# NCU02595 – DUF1687-domain-containing protein, Neurospora crassa

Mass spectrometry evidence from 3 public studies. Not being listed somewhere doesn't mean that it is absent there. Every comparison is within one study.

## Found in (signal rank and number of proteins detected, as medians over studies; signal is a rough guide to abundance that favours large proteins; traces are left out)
- cultured cells [rank 490 of 3200 (2 studies, 410 to 570)]
- conidia [rank 1300 of 3600 (1 study)]
- mycelium [rank 2000 of 3600 (1 study)]